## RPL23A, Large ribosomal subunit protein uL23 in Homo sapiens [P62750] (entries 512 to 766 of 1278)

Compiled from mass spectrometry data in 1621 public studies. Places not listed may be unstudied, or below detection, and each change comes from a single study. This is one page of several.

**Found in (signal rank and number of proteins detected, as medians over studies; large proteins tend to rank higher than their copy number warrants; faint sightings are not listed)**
dermal microvascular endothelial cells [no. 460 of 6700 (2 studies, 290 to 640)]
MRC-5 cells [no. 340 of 3500 (3 studies, 120 to 450)]
MKN cells [no. 270 of 2200 (1 study)]
Huh7 cells (Homo sapiens with SARS coronavirus) [no. 460 of 6500 (1 study)]
cardiac fibroblasts [no. 320 of 3200 (2 studies, 320 to 330)]
circulating osteoprogenitor cells [no. 310 of 2900 (1 study)]
pancreatic stellate cells [no. 300 of 2600 (2 studies, 240 to 350)]
lung [no. 310 of 2900 (10 studies, middle half 250 to 370)]
CD8+ T cells [no. 280 of 2400 (4 studies, 200 to 360)]
endometrium [no. 360 of 4000 (1 study)]
epidermal keratinocytes [no. 320 of 2900 (3 studies, 110 to 530)]
vertebra [no. 440 of 5700 (1 study)]
HPAF-II cells [no. 360 of 3800 (2 studies, 300 to 420)]
cardiac microtissue [no. 340 of 3300 (1 study)]
3D bone model [no. 340 of 3300 (1 study)]
stem cell-derived cardiomyocyte aggregates [no. 370 of 4000 (1 study)]
bone marrow stromal cells [no. 310 of 2800 (2 studies, 310 to 320)]
cultured breast cell line [no. 490 of 6900 (1 study)]
differentiated neurons [no. 340 of 3200 (1 study)]
N/TERT-1 keratinocytes [no. 490 of 6900 (1 study)]
lung microvascular endothelial cells [no. 400 of 4600 (1 study)]
thoracic aorta [no. 490 of 6800 (1 study)]
lung alveoli [no. 250 of 1700 (1 study)]
RMG-1 cells [no. 300 of 2500 (1 study)]
Hs 766T cells [no. 310 of 2700 (1 study)]
conventional CD4+ T cells [no. 330 of 3000 (1 study)]
Hep3B2.1-7 cells [no. 490 of 6600 (1 study)]
foreskin fibroblasts [no. 330 of 3000 (3 studies, 200 to 900)]
A673 cells [no. 470 of 5900 (2 studies, 260 to 680)]
cerebral organoids [no. 450 of 5400 (9 studies, middle half 340 to 620)]
peripheral blood mononuclear cells [no. 470 of 5900 (5 studies, 140 to 2400)]
dentate gyrus [no. 430 of 4900 (1 study)]
intestine [no. 300 of 2400 (2 studies, 180 to 420)]
neural stem cell spheroids [no. 320 of 2600 (1 study)]
gingiva [no. 240 of 1400 (1 study)]
Capan-2 cells [no. 380 of 3700 (2 studies, 320 to 430)]
NB4 cells [no. 440 of 4900 (2 studies, 340 to 530)]
luminal progenitor cells [no. 480 of 5800 (1 study)]
GSC456 glioblastoma stem cells [no. 520 of 7000 (1 study)]
QH cells [no. 370 of 3500 (1 study)]
HFFF-TERT fibroblasts [no. 520 of 6900 (2 studies, 380 to 660)]
Expi293F cells [no. 370 of 3400 (1 study)]
jejunal enterocytes [no. 500 of 6200 (1 study)]
osteoblasts [no. 530 of 7100 (1 study)]
glioblastoma stem cells [no. 340 of 2900 (2 studies, 320 to 370)]
osteosarcoma cells [no. 540 of 7100 (1 study)]
AsPC-1 cells [no. 400 of 4000 (3 studies, 390 to 560)]
thymus [no. 350 of 3100 (1 study)]
cortex-derived Silk-Ovarioids [no. 150 of 580 (1 study)]
Ewing sarcoma cells [no. 550 of 7300 (1 study)]
ascending colon [no. 300 of 2300 (1 study)]
germinal vesicle oocytes [no. 500 of 6000 (1 study)]
NB1 cells [no. 590 of 8300 (2 studies, 190 to 990)]
pleura [no. 480 of 5500 (1 study)]
intervertebral disc (Homo sapiens with Mycobacterium tuberculosis) [no. 240 of 1400 (1 study)]
WM-266-4 cells [no. 320 of 2500 (1 study)]
JJN-3 cells [no. 600 of 8400 (1 study)]
ACH-3P cells [no. 330 of 2600 (1 study)]
pancreatic tumor epithelium [no. 370 of 3200 (1 study)]
coronary artery smooth muscle cells [no. 400 of 3600 (2 studies, 360 to 440)]
NCI-H838 cells [no. 370 of 3100 (1 study)]
MOLT-4 cells [no. 500 of 5600 (2 studies, 210 to 780)]
trophoblast stem cells [no. 480 of 5200 (2 studies, 39 to 930)]
placental villi [no. 380 of 3200 (1 study)]
hTERT-BJ-5ta fibroblasts [no. 320 of 2300 (1 study)]
Purkinje cells [no. 390 of 3400 (1 study)]
mesangial cells [no. 560 of 6800 (1 study)]
iPSC-derived microglia [no. 470 of 4800 (4 studies, 290 to 790)]
MNT-1 cells [no. 520 of 5800 (2 studies, 270 to 760)]
macrophages [no. 410 of 3600 (2 studies, 240 to 580)]
epidermis [no. 290 of 1900 (3 studies, 93 to 470)]
LM3 cells [no. 500 of 5300 (1 study)]
MKL-1 cells (Homo sapiens with Merkel cell polyomavirus) [no. 430 of 3900 (1 study)]
ALL-SIL cells [no. 400 of 3300 (1 study)]
PEER cells [no. 400 of 3400 (1 study)]
thyroid gland [no. 440 of 4000 (3 studies, 210 to 530)]
NCI-H929 cells [no. 640 of 8500 (1 study)]
olfactory mucosa [no. 400 of 3300 (1 study)]
stem cell-derived islets [no. 480 of 4700 (1 study)]
Caki-2 cells [no. 320 of 2100 (2 studies, 270 to 380)]
intestinal organoid monolayers (Homo sapiens with microbial community) [no. 560 of 6300 (1 study)]
nasal epithelium ALI culture [no. 460 of 4300 (1 study)]
SCaBER cells [no. 520 of 5400 (1 study)]
cultured adipocytes [no. 550 of 6000 (1 study)]
embryoid bodies [no. 600 of 7200 (1 study)]
placental villi (Homo sapiens with Zika virus) [no. 410 of 3200 (1 study)]
induced neurons [no. 550 of 5900 (5 studies, 360 to 1800)]
ileum [no. 430 of 3500 (1 study)]
distal colon [no. 290 of 1600 (1 study)]
urinary bladder [no. 490 of 4600 (1 study)]
C-28/I2 cells [no. 450 of 3800 (1 study)]
oral squamous cell carcinoma tissue [no. 300 of 1700 (1 study)]
medulla-derived Silk-Ovarioids [no. 180 of 580 (1 study)]
HPB-ALL cells [no. 420 of 3200 (1 study)]
myocardium [no. 390 of 2800 (1 study)]
intracellular in epithelial cells (Pseudomonas aeruginosa with Homo sapiens) [no. 480 of 4200 (1 study)]
skin [no. 330 of 2000 (15 studies, middle half 260 to 540)]
synovial membrane [no. 620 of 7000 (1 study)]
pancreatic tumor [no. 530 of 5100 (4 studies, 340 to 1300)]
BxPC-3 cells [no. 430 of 3300 (3 studies, 290 to 440)]
jejunal mucosa [no. 600 of 6400 (1 study)]
NCI-H23 cells [no. 550 of 5400 (2 studies, 96 to 1000)]
HepaRG cells [no. 360 of 2200 (3 studies, 250 to 420)]
regulatory T cells [no. 420 of 3100 (1 study)]
bladder cancer cell lines [no. 530 of 4900 (1 study)]
HCC38 cells [no. 240 of 960 (1 study)]
proximal colon [no. 300 of 1600 (1 study)]
colorectal cancer organoids [no. 520 of 4600 (4 studies, 240 to 1100)]
umbilical cord blood [no. 360 of 2200 (1 study)]
metastatic tumor [no. 350 of 2100 (1 study)]
LNCaP-abl cells [no. 330 of 1900 (1 study)]
alveoli [no. 290 of 1400 (1 study)]
primary hepatocytes [no. 540 of 4900 (3 studies, 390 to 900)]
ovary [no. 460 of 3600 (2 studies, 400 to 520)]
NUGC cells [no. 370 of 2200 (1 study)]
RPMI-8226 cells [no. 540 of 4900 (3 studies, 69 to 610)]
monocytes [no. 420 of 2900 (4 studies, 230 to 650)]
CFPAC-1 cells [no. 370 of 2300 (1 study)]
BPH1 cells [no. 310 of 1600 (1 study)]
RH36 cells [no. 510 of 4300 (1 study)]
thrombus [no. 380 of 2300 (1 study)]
liver spheroids [no. 480 of 3700 (2 studies, 350 to 610)]
prefrontal cortex [no. 730 of 8500 (1 study)]
pluripotent stem cell-derived neurons [no. 510 of 4100 (1 study)]
hepatocytes [no. 470 of 3500 (7 studies, 310 to 760)]
OSU-CLL cells [no. 230 of 840 (1 study)]
dental pulp stem cells [no. 530 of 4400 (1 study)]
H292 cells [no. 330 of 1700 (1 study)]
tumor-associated macrophages [no. 550 of 4700 (2 studies, 370 to 740)]
UM-UC-3 cells [no. 520 of 4100 (2 studies, 200 to 850)]
menstrual blood-derived mesenchymal stem cells [no. 290 of 1300 (1 study)]
tumor interstitial fluid [no. 390 of 2200 (1 study)]
BT12 cells [no. 400 of 2400 (1 study)]
KARPAS-45 cells [no. 470 of 3400 (1 study)]
glioblastoma tumor [no. 460 of 3100 (1 study)]
SU.86.86 cells [no. 730 of 7900 (1 study)]
urothelial cells (Homo sapiens with BK polyomavirus) [no. 710 of 7500 (1 study)]
LOUCY cells [no. 500 of 3600 (1 study)]
HSMM-C3 cells [no. 530 of 4100 (1 study)]
amnion [no. 380 of 2100 (1 study)]
RC-K8 cells [no. 740 of 7800 (1 study)]
iPSC-derived neural cells [no. 770 of 8300 (1 study)]
pancreatic ductal adenocarcinoma cells [no. 320 of 1400 (1 study)]
786-O cells [no. 370 of 1900 (2 studies, 270 to 470)]
HPAC cells [no. 550 of 4300 (2 studies, 310 to 800)]
tubulointerstitium [no. 300 of 1300 (1 study)]
lymph node [no. 380 of 2000 (1 study)]
breast lobules [no. 260 of 900 (1 study)]
memory T cells [no. 640 of 5500 (1 study)]
glioblastoma [no. 500 of 3400 (8 studies, middle half 240 to 670)]
LN-229 cells [no. 380 of 2000 (2 studies, 330 to 440)]
articular cartilage [no. 540 of 3800 (2 studies, 300 to 780)]
pancreatic duct-like organoids [no. 630 of 5200 (2 studies, 340 to 910)]
vertebral bone [no. 160 of 360 (1 study)]
KMS-34 cells [no. 600 of 4700 (1 study)]
liver microtissues [no. 320 of 1300 (1 study)]
BT-474 cells [no. 680 of 5800 (4 studies, 170 to 1500)]
endometrial stromal cells [no. 320 of 1300 (1 study)]
KYSE-270 cells [no. 820 of 8300 (1 study)]
MSTO-211H spheroids [no. 170 of 360 (1 study)]
monocyte-derived macrophages [no. 570 of 3900 (10 studies, middle half 380 to 840)]
urothelial cells [no. 800 of 7500 (1 study)]
2-cell embryo [no. 720 of 6100 (1 study)]
ventricular zone [no. 470 of 2600 (1 study)]
temporal cortex [no. 640 of 4800 (2 studies, 620 to 660)]
MDA-MB-436 cells [no. 370 of 1600 (1 study)]
nasal mucosa [no. 460 of 2400 (2 studies, 360 to 550)]
meningioma [no. 430 of 2100 (1 study)]
soleus muscle [no. 630 of 4700 (2 studies, 440 to 830)]
RERF-LC-KJ cells [no. 530 of 3300 (1 study)]
hCMEC/D3 cells [no. 690 of 5500 (2 studies, 230 to 1200)]
KBM-7 cells [no. 830 of 7500 (1 study)]
retina [no. 610 of 4100 (2 studies, 460 to 760)]
carotid atherosclerotic plaque [no. 530 of 3000 (2 studies, 320 to 740)]
choroid plexus organoids [no. 760 of 6300 (1 study)]
MO3.13 cells [no. 430 of 2000 (3 studies, 260 to 1300)]
iPSC-derived skeletal muscle cells [no. 330 of 1200 (1 study)]
hepatic progenitor cells [no. 560 of 3400 (1 study)]
cortical plate [no. 490 of 2600 (1 study)]
iPSC-derived midbrain dopaminergic neurons [no. 800 of 6800 (2 studies, 480 to 1100)]
prostate [no. 490 of 2500 (4 studies, 97 to 1200)]
bone marrow leukemic blasts [no. 450 of 2200 (1 study)]
skull bone marrow [no. 650 of 4300 (1 study)]
hepatocyte spheroids [no. 560 of 3200 (3 studies, 210 to 780)]
iPS cells [no. 570 of 3400 (5 studies, 130 to 740)]
kidney tubules [no. 710 of 5000 (1 study)]
urothelial tumor cells [no. 610 of 3700 (1 study)]
intestinal epithelial cell monolayers [no. 740 of 5500 (1 study)]
MDA-MB-435 cells [no. 460 of 2000 (1 study)]
cervical squamous cell carcinoma cells [no. 810 of 6300 (1 study)]
muscle-tendon tissue [no. 560 of 3000 (1 study)]
liver [no. 700 of 4700 (21 studies, middle half 440 to 790)]
skeletal muscle organoids [no. 320 of 920 (1 study)]
glomerulus [no. 420 of 1600 (4 studies, 130 to 710)]
renal proximal tubular epithelial cells [no. 900 of 7500 (1 study)]
urothelial tumoroids [no. 640 of 3800 (1 study)]
lung airway cells [no. 400 of 1500 (1 study)]
cortical neurons [no. 490 of 2200 (1 study)]
iPSC-derived macrophages [no. 710 of 4500 (4 studies, 55 to 2700)]
placenta [no. 530 of 2500 (1 study)]
reticulocytes [no. 360 of 1200 (1 study)]
C-33 A cells [no. 390 of 1400 (1 study)]
renal proximal tubular epithelial cells (Homo sapiens with BK polyomavirus) [no. 920 of 7500 (1 study)]
olfactory bulb [no. 620 of 3300 (1 study)]
brain [no. 730 of 4700 (5 studies, 290 to 2700)]
NCH82 cells [no. 540 of 2600 (1 study)]
peripheral blood leukocytes [no. 690 of 4100 (1 study)]
NCI-H1568 cells [no. 910 of 7200 (1 study)]
terminal ileum [no. 420 of 1500 (1 study)]
LS174T cells [no. 750 of 4700 (2 studies, 270 to 1200)]
medulloblastoma [no. 960 of 7700 (2 studies, 360 to 1600)]
EBC-1 cells [no. 780 of 5000 (2 studies, 190 to 1400)]
bone marrow stromal stem cells [no. 680 of 3700 (1 study)]
BeWo b30 cells [no. 710 of 4000 (1 study)]
HCA2 fibroblasts [no. 500 of 2000 (1 study)]
air-liquid interface bronchial epithelial cultures (Homo sapiens with Rhinovirus C) [no. 490 of 1900 (1 study)]
sensorimotor cortex [no. 640 of 3200 (1 study)]
cortical organoids [no. 780 of 4800 (5 studies, 470 to 1200)]
monocytes (Homo sapiens with Zika virus) [no. 600 of 2800 (1 study)]
trigeminal ganglion [no. 540 of 2300 (1 study)]
brown adipocytes [no. 630 of 3100 (1 study)]
type 1 skeletal muscle fibers [no. 490 of 1900 (1 study)]
decidua [no. 490 of 1900 (1 study)]
vertebra bone marrow [no. 840 of 5400 (1 study)]
low-density neutrophils [no. 650 of 3200 (1 study)]
uterine fluid [no. 560 of 2400 (1 study)]
placenta barrier model [no. 960 of 7000 (1 study)]
dermal interstitial fluid [no. 410 of 1300 (1 study)]
cerebellum [no. 710 of 3800 (3 studies, 580 to 1000)]
SGBS preadipocytes [no. 590 of 2600 (1 study)]
monocyte-derived dendritic cells [no. 540 of 2100 (1 study)]
brain microvascular endothelial cells [no. 830 of 4900 (5 studies, 220 to 850)]
blood serum [no. 440 of 1300 (1 study)]
middle temporal gyrus [no. 680 of 3200 (1 study)]
frontal cortex [no. 750 of 3900 (4 studies, 540 to 1800)]
high-grade glioma [no. 710 of 3500 (2 studies, 490 to 920)]
craniopharyngioma [no. 720 of 3600 (1 study)]
lymphoblastoid cells [no. 730 of 3600 (2 studies, 620 to 840)]
aortic valve [no. 750 of 3800 (1 study)]
cardiac organoids [no. 880 of 5200 (2 studies, 480 to 1300)]
interventricular septum [no. 900 of 5400 (1 study)]
outer annulus fibrosus [no. 480 of 1500 (1 study)]
CD8+ T cell clones [no. 650 of 2800 (1 study)]
naive pluripotent stem cells [no. 810 of 4300 (1 study)]
anus [no. 620 of 2600 (1 study)]
HEK293T cells (Homo sapiens with Human immunodeficiency virus 2) [no. 350 of 820 (1 study)]
type 2 skeletal muscle fibers [no. 550 of 1900 (1 study)]
iPSC-derived retinal pigment epithelium [no. 1100 of 7600 (1 study)]
colon mucosa [no. 780 of 3700 (4 studies, 320 to 1000)]
prostate tumor xenograft [no. 500 of 1500 (1 study)]
brainstem [no. 810 of 4000 (1 study)]
RT-112 cells [no. 660 of 2600 (2 studies, 340 to 970)]
BEAS-2B cells [no. 650 of 2500 (3 studies, 50 to 1400)]
heart [no. 680 of 2800 (5 studies, 460 to 780)]
ABC-1 cells [no. 750 of 3300 (1 study)]